== Glycine max O-fucosyltransferase family protein (LOC100813879) ==

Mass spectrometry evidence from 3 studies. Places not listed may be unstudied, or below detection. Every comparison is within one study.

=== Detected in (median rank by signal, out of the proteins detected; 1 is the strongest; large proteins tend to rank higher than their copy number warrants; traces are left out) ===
- radicle	#680 of 3100 (1 study)
- root	#1100 of 5500 (1 study)
- leaf	#2400 of 7200 (1 study)

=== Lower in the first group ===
- flooding (2 days) vs non-flooded, in wild type — roots including hypocotyl of 4-day-old soybean seedlings, cultivar Enrei — 2x (n=3)
- flooding (2 days) vs non-flooded, in mutant line — roots including hypocotyl of 4-day-old soybean seedlings, flooding-tolerant mutant line — 1.8x (n=3)